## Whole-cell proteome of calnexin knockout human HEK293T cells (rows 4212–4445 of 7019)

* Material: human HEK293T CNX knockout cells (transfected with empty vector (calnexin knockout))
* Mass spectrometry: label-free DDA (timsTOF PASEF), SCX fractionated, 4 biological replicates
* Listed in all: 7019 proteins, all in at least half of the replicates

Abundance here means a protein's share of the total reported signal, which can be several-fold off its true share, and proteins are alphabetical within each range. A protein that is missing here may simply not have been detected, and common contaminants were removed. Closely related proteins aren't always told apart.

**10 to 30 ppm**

| symbol | accession | protein name |
| --- | --- | --- |
| AAMDC | Q9H7C9 | Mth938 domain-containing protein |
| ACAD8 | Q9UKU7 | Isobutyryl-CoA dehydrogenase, mitochondrial |
| ACOT1 | Q86TX2 | Acyl-coenzyme A thioesterase 1 |
| ACTR8 | Q9H981 | Actin-related protein 8 |
| AGPAT2 | O15120 | 1-acyl-sn-glycerol-3-phosphate acyltransferase beta |
| AHCYL2 | Q96HN2 | Adenosylhomocysteinase 3 |
| AKAP13 | Q12802 | A-kinase anchor protein 13 |
| ALDH4A1 | P30038 | Delta-1-pyrroline-5-carboxylate dehydrogenase, mitochondrial |
| AMBRA1 | Q9C0C7 | Activating molecule in BECN1-regulated autophagy protein 1 |
| ANK2 | Q01484 | Ankyrin-2 |
| ANKRD54 | Q6NXT1 | Ankyrin repeat domain-containing protein 54 |
| ANKS1A | Q92625 | Ankyrin repeat and SAM domain-containing protein 1A |
| APBB1 | O00213 | Amyloid beta precursor protein binding family B member 1 |
| AS3MT | Q9HBK9 | Arsenite methyltransferase |
| ATE1 | O95260 | Arginyl-tRNA--protein transferase 1 |
| ATP2B4 | P23634 | Plasma membrane calcium-transporting ATPase 4 |
| ATP6AP1 | Q15904 | V-type proton ATPase subunit S1 |
| B3GAT3 | O94766 | Galactosylgalactosylxylosylprotein 3-beta-glucuronosyltransferase 3 |
| BACC1 | Q8IXM2 | BPTF-associated chromatin complex component 1 |
| BASP1 | P80723 | Brain acid soluble protein 1 |
| BCAR1 | P56945 | Breast cancer anti-estrogen resistance protein 1 |
| BLOC1S4 | Q9NUP1 | Biogenesis of lysosome-related organelles complex 1 subunit 4 |
| BRMS1L | Q5PSV4 | Breast cancer metastasis-suppressor 1-like protein |
| CAAP1 | Q9H8G2 | Caspase activity and apoptosis inhibitor 1 |
| CAMK2G | Q13555 | Calcium/calmodulin-dependent protein kinase type II subunit gamma |
| CAMKK2 | Q96RR4 | Calcium/calmodulin-dependent protein kinase kinase 2 |
| CAMSAP3 | Q9P1Y5 | Calmodulin-regulated spectrin-associated protein 3 |
| CARS2 | Q9HA77 | Probable cysteine--tRNA ligase, mitochondrial |
| CCDC85C | A6NKD9 | Coiled-coil domain-containing protein 85C |
| CCNL2 | Q96S94 | Cyclin-L2 |
| CCT6B | Q92526 | T-complex protein 1 subunit zeta-2 |
| CDC23 | Q9UJX2 | Cell division cycle protein 23 homolog |
| CDKN2AIP | Q9NXV6 | CDKN2A-interacting protein |
| CEP41 | Q9BYV8 | Centrosomal protein of 41 kDa |
| CEP78 | Q5JTW2 | Centrosomal protein of 78 kDa |
| CEP85 | Q6P2H3 | Centrosomal protein of 85 kDa |
| CHDH | Q8NE62 | Choline dehydrogenase, mitochondrial |
| CHML | P26374 | Rab proteins geranylgeranyltransferase component A 2 |
| CINP | Q9BW66 | Cyclin-dependent kinase 2-interacting protein |
| COQ6 | Q9Y2Z9 | Ubiquinone biosynthesis monooxygenase COQ6, mitochondrial |
| CPTP | Q5TA50 | Ceramide-1-phosphate transfer protein |
| D2HGDH | Q8N465 | D-2-hydroxyglutarate dehydrogenase, mitochondrial |
| DDX56 | Q9NY93 | Probable ATP-dependent RNA helicase DDX56 |
| DFFB | O76075 | DNA fragmentation factor subunit beta |
| DPM3 | Q9P2X0 | Dolichol-phosphate mannosyltransferase subunit 3 |
| DST | Q03001 | Dystonin |
| DVL2 | O14641 | Segment polarity protein dishevelled homolog DVL-2 |
| DYNC2I1 | Q8WVS4 | Cytoplasmic dynein 2 intermediate chain 1 |
| EHMT1 | Q9H9B1 | Histone-lysine N-methyltransferase EHMT1 |
| EIF1AD | Q8N9N8 | Probable RNA-binding protein EIF1AD |
| EIF2AK4 | Q9P2K8 | eIF-2-alpha kinase GCN2 |
| ELL | P55199 | RNA polymerase II elongation factor ELL |
| ELP6 | Q0PNE2 | Elongator complex protein 6 |
| ERBIN | Q96RT1 | Erbin |
| ERCC3 | P19447 | General transcription and DNA repair factor IIH helicase/translocase subunit XPB |
| EZH2 | Q15910 | Histone-lysine N-methyltransferase EZH2 |
| F11R | Q9Y624 | Junctional adhesion molecule A |
| FARP2 | O94887 | FERM, ARHGEF and pleckstrin domain-containing protein 2 |
| FASTKD1 | Q53R41 | FAST kinase domain-containing protein 1, mitochondrial |
| FBRS | Q9HAH7 | Probable fibrosin-1 |
| FBXL15 | Q9H469 | F-box/LRR-repeat protein 15 |
| FHL2 | Q14192 | Four and a half LIM domains protein 2 |
| GAN | Q9H2C0 | Gigaxonin |
| GHDC | Q8N2G8 | GH3 domain-containing protein |
| GK/GK3 | P32189 | Glycerol kinase |
| GLIPR2 | Q9H4G4 | Golgi-associated plant pathogenesis-related protein 1 |
| GMPR | P36959 | GMP reductase 1 |
| GORASP1 | Q9BQQ3 | Golgi reassembly-stacking protein 1 |
| GPATCH1 | Q9BRR8 | G patch domain-containing protein 1 |
| GPR180 | Q86V85 | Integral membrane protein GPR180 |
| GTSE1 | Q9NYZ3 | G2 and S phase-expressed protein 1 |
| GYG1 | P46976 | Glycogenin-1 |
| HECTD3 | Q5T447 | E3 ubiquitin-protein ligase HECTD3 |
| HEMK2 | Q9Y5N5 | Methyltransferase HEMK2 |
| HINT3 | Q9NQE9 | Adenosine 5'-monophosphoramidase HINT3 |
| HIP1R | O75146 | Huntingtin-interacting protein 1-related protein |
| HMGCL | P35914 | Hydroxymethylglutaryl-CoA lyase, mitochondrial |
| HMMR | O75330 | Hyaluronan mediated motility receptor |
| IFT20 | Q8IY31 | Intraflagellar transport protein 20 homolog |
| IFT74 | Q96LB3 | Intraflagellar transport protein 74 homolog |
| INPPL1 | O15357 | Phosphatidylinositol 3,4,5-trisphosphate 5-phosphatase 2 |
| INTS4 | Q96HW7 | Integrator complex subunit 4 |
| IQSEC1 | Q6DN90 | IQ motif and SEC7 domain-containing protein 1 |
| KAT7 | O95251 | Histone acetyltransferase KAT7 |
| KATNB1 | Q9BVA0 | Katanin p80 WD40 repeat-containing subunit B1 |
| KDM6A | O15550 | Lysine-specific demethylase 6A |
| KEAP1 | Q14145 | Kelch-like ECH-associated protein 1 |
| KIAA2013 | Q8IYS2 | Uncharacterized protein KIAA2013 |
| KIF15 | Q9NS87 | Kinesin-like protein KIF15 |
| KMT2C | Q8NEZ4 | Histone-lysine N-methyltransferase 2C |
| LCMT2 | O60294 | tRNA wybutosine-synthesizing protein 4 |
| LIN9 | Q5TKA1 | Protein lin-9 homolog |
| LIPA | P38571 | Lysosomal acid lipase/cholesteryl ester hydrolase |
| LNPK | Q9C0E8 | Endoplasmic reticulum junction formation protein lunapark |
| LRRC14 | Q15048 | Leucine-rich repeat-containing protein 14 |
| LRRC57 | Q8N9N7 | Leucine-rich repeat-containing protein 57 |
| LYN | P07948 | Tyrosine-protein kinase Lyn |
| LZTR1 | Q8N653 | Leucine-zipper-like transcriptional regulator 1 |
| MAN2A1 | Q16706 | Alpha-mannosidase 2 |
| MANEA | Q5SRI9 | Glycoprotein endo-alpha-1,2-mannosidase |
| MAP2K7 | O14733 | Dual specificity mitogen-activated protein kinase kinase 7 |
| MAP3K20 | Q9NYL2 | Mitogen-activated protein kinase kinase kinase 20 |
| MAP3K7 | O43318 | Mitogen-activated protein kinase kinase kinase 7 |
| MAPKAPK2 | P49137 | MAP kinase-activated protein kinase 2 |
| MAPT | P10636 | Microtubule-associated protein tau |
| MCU | Q8NE86 | Calcium uniporter protein, mitochondrial |
| MED11 | Q9P086 | Mediator of RNA polymerase II transcription subunit 11 |
| MED14 | O60244 | Mediator of RNA polymerase II transcription subunit 14 |
| MED16 | Q9Y2X0 | Mediator of RNA polymerase II transcription subunit 16 |
| MED17 | Q9NVC6 | Mediator of RNA polymerase II transcription subunit 17 |
| MED21 | Q13503 | Mediator of RNA polymerase II transcription subunit 21 |
| MED6 | O75586 | Mediator of RNA polymerase II transcription subunit 6 |
| METTL26 | Q96S19 | Methyltransferase-like 26 |
| MNX1 | P50219 | Motor neuron and pancreas homeobox protein 1 |
| MORC3 | Q14149 | MORC family CW-type zinc finger protein 3 |
| MRPS15 | P82914 | Small ribosomal subunit protein uS15m |
| MTA3 | Q9BTC8 | Metastasis-associated protein MTA3 |
| MTG1 | Q9BT17 | Mitochondrial ribosome-associated GTPase 1 |
| MTHFR | P42898 | Methylenetetrahydrofolate reductase (NADPH) |
| MTMR2 | Q13614 | Phosphatidylinositol-3,5-bisphosphate 3-phosphatase MTMR2 |
| MVB12B | Q9H7P6 | Multivesicular body subunit 12B |
| NAA16 | Q6N069 | N-alpha-acetyltransferase 16, NatA auxiliary subunit |
| NECTIN1 | Q15223 | Nectin-1 |
| NEK7 | Q8TDX7 | Serine/threonine-protein kinase Nek7 |
| NR2C2AP | Q86WQ0 | Nuclear receptor 2C2-associated protein |
| NR3C1 | P04150 | Glucocorticoid receptor |
| NRAS | P01111 | GTPase NRas |
| NUMBL | Q9Y6R0 | Numb-like protein |
| NUP42 | O15504 | Nucleoporin NUP42 |
| PAPSS2 | O95340 | Bifunctional 3'-phosphoadenosine 5'-phosphosulfate synthase 2 |
| PARL | Q9H300 | Presenilin-associated rhomboid-like protein, mitochondrial |
| PARS2 | Q7L3T8 | Probable proline--tRNA ligase, mitochondrial |
| PDCL | Q13371 | Phosducin-like protein |
| PHC2 | Q8IXK0 | Polyhomeotic-like protein 2 |
| PLBD2 | Q8NHP8 | Putative phospholipase B-like 2 |
| PLOD3 | O60568 | Multifunctional procollagen lysine hydroxylase and glycosyltransferase LH3 |
| PLXNB2 | O15031 | Plexin-B2 |
| PNKP | Q96T60 | Bifunctional polynucleotide phosphatase/kinase |
| PNO1 | Q9NRX1 | RNA-binding protein PNO1 |
| PNPLA6 | Q8IY17 | Patatin-like phospholipase domain-containing protein 6 |
| POGK | Q9P215 | Pogo transposable element with KRAB domain |
| POGLUT1 | Q8NBL1 | Protein O-glucosyltransferase 1 |
| POLR1D | P0DPB6 | DNA-directed RNA polymerases I and III subunit RPAC2 |
| PTCD1 | O75127 | Pentatricopeptide repeat-containing protein 1, mitochondrial |
| PTGFRN | Q9P2B2 | Prostaglandin F2 receptor negative regulator |
| PTPN2 | P17706 | Tyrosine-protein phosphatase non-receptor type 2 |
| PXK | Q7Z7A4 | PX domain-containing protein kinase-like protein |
| RAB23 | Q9ULC3 | Ras-related protein Rab-23 |
| RAB29 | O14966 | Ras-related protein Rab-7L1 |
| RAB3B | P20337 | Ras-related protein Rab-3B |
| RAB8B | Q92930 | Ras-related protein Rab-8B |
| RAD18 | Q9NS91 | E3 ubiquitin-protein ligase RAD18 |
| RAD9A | Q99638 | Cell cycle checkpoint control protein RAD9A |
| RASA1 | P20936 | Ras GTPase-activating protein 1 |
| RB1CC1 | Q8TDY2 | RB1-inducible coiled-coil protein 1 |
| RCOR3 | Q9P2K3 | REST corepressor 3 |
| RDH14 | Q9HBH5 | Retinol dehydrogenase 14 |
| RETSAT | Q6NUM9 | All-trans-retinol 13,14-reductase |
| REXO4 | Q9GZR2 | RNA exonuclease 4 |
| RIMS4 | Q9H426 | Regulating synaptic membrane exocytosis protein 4 |
| RMC1 | Q96DM3 | Regulator of MON1-CCZ1 complex |
| RMND1 | Q9NWS8 | Required for meiotic nuclear division protein 1 homolog |
| RNF213 | Q63HN8 | E3 ubiquitin-protein ligase RNF213 |
| RPUSD3 | Q6P087 | Mitochondrial mRNA pseudouridine synthase RPUSD3 |
| RSBN1L | Q6PCB5 | Lysine-specific demethylase RSBN1L |
| RTN4IP1 | Q8WWV3 | NAD(P)H oxidoreductase RTN4IP1, mitochondrial |
| RYBP | Q8N488 | RING1 and YY1-binding protein |
| SALL2 | Q9Y467 | Sal-like protein 2 |
| SAP130 | Q9H0E3 | Histone deacetylase complex subunit SAP130 |
| SBF1 | O95248 | Myotubularin-related protein 5 |
| SCRN2 | Q96FV2 | Secernin-2 |
| SELENOO | Q9BVL4 | Protein adenylyltransferase SelO, mitochondrial |
| SEPTIN10 | Q9P0V9 | Septin-10 |
| SEPTIN3 | Q9UH03 | Neuronal-specific septin-3 |
| SETD2 | Q9BYW2 | Histone-lysine N-methyltransferase SETD2 |
| SHC1 | P29353 | SHC-transforming protein 1 |
| SIK3 | Q9Y2K2 | Serine/threonine-protein kinase SIK3 |
| SIVA1 | O15304 | Apoptosis regulatory protein Siva |
| SKP2 | Q13309 | S-phase kinase-associated protein 2 |
| SLAIN2 | Q9P270 | SLAIN motif-containing protein 2 |
| SLBP | Q14493 | Histone RNA hairpin-binding protein |
| SLC1A4 | P43007 | Neutral amino acid transporter A |
| SLC2A1 | P11166 | Solute carrier family 2, facilitated glucose transporter member 1 |
| SLC30A5 | Q8TAD4 | Proton-coupled zinc antiporter SLC30A5 |
| SLC35A4 | L0R6Q1 | SLC35A4 upstream open reading frame protein |
| SLC4A2 | P04920 | Anion exchange protein 2 |
| SMARCA1 | P28370 | SWI/SNF-related matrix-associated actin-dependent regulator of chromatin subfamily A member 1 |
| SMARCAL1 | Q9NZC9 | SWI/SNF-related matrix-associated actin-dependent regulator of chromatin subfamily A-like protein 1 |
| SNAP47 | Q5SQN1 | Synaptosomal-associated protein 47 |
| SNCA | P37840 | Alpha-synuclein |
| SPIN1 | Q9Y657 | Spindlin-1 |
| STK11IP | Q8N1F8 | Serine/threonine-protein kinase 11-interacting protein |
| SUDS3 | Q9H7L9 | Sin3 histone deacetylase corepressor complex component SDS3 |
| SUN1 | O94901 | SUN domain-containing protein 1 |
| SURF6 | O75683 | Surfeit locus protein 6 |
| TAB2 | Q9NYJ8 | TGF-beta-activated kinase 1 and MAP3K7-binding protein 2 |
| TAF8 | Q7Z7C8 | Transcription initiation factor TFIID subunit 8 |
| TAF9B | Q9HBM6 | Transcription initiation factor TFIID subunit 9B |
| TFDP1 | Q14186 | Transcription factor Dp-1 |
| TGS1 | Q96RS0 | Trimethylguanosine synthase |
| THADA | Q6YHU6 | tRNA (32-2'-O)-methyltransferase regulator THADA |
| THAP12 | O43422 | 52 kDa repressor of the inhibitor of the protein kinase |
| TLE5 | Q08117 | TLE family member 5 |
| TMEM38B | Q9NVV0 | Trimeric intracellular cation channel type B |
| TMLHE | Q9NVH6 | Trimethyllysine dioxygenase, mitochondrial |
| TNRC6B | Q9UPQ9 | Trinucleotide repeat-containing gene 6B protein |
| TOPBP1 | Q92547 | DNA topoisomerase 2-binding protein 1 |
| TRABD | Q9H4I3 | TraB domain-containing protein |
| TRAPPC13 | A5PLN9 | Trafficking protein particle complex subunit 13 |
| TRAPPC4 | Q9Y296 | Trafficking protein particle complex subunit 4 |
| TRAPPC6B | Q86SZ2 | Trafficking protein particle complex subunit 6B |
| TRIO | O75962 | Triple functional domain protein |
| TRMT13 | Q9NUP7 | tRNA:m(4)X modification enzyme TRM13 homolog |
| TRUB1 | Q8WWH5 | Pseudouridylate synthase TRUB1 |
| TSC1 | Q92574 | Hamartin |
| TTI2 | Q6NXR4 | TELO2-interacting protein 2 |
| TTL | Q8NG68 | Tubulin--tyrosine ligase |
| TUT7 | Q5VYS8 | Terminal uridylyltransferase 7 |
| USP34 | Q70CQ2 | Ubiquitin carboxyl-terminal hydrolase 34 |
| USP8 | P40818 | Ubiquitin carboxyl-terminal hydrolase 8 |
| UTP18 | Q9Y5J1 | U3 small nucleolar RNA-associated protein 18 homolog |
| UTP25 | Q68CQ4 | U3 small nucleolar RNA-associated protein 25 homolog |
| VPS13B | Q7Z7G8 | Intermembrane lipid transfer protein VPS13B |
| WASH3P/WASH2P/WASHC1/… | C4AMC7 | Putative WAS protein family homolog 3 |
| WDR20 | Q8TBZ3 | WD repeat-containing protein 20 |
| WDR45 | Q9Y484 | WD repeat domain phosphoinositide-interacting protein 4 |
| WDR74 | Q6RFH5 | WD repeat-containing protein 74 |
| XPO4 | Q9C0E2 | Exportin-4 |
| YIF1B | Q5BJH7 | Protein YIF1B |
| YIPF5 | Q969M3 | Protein YIPF5 |
| ZMYM1 | Q5SVZ6 | Zinc finger MYM-type protein 1 |
| ZNF579 | Q8NAF0 | Zinc finger protein 579 |
| ZNF687 | Q8N1G0 | Zinc finger protein 687 |
| ZYG11B | Q9C0D3 | Protein zyg-11 homolog B |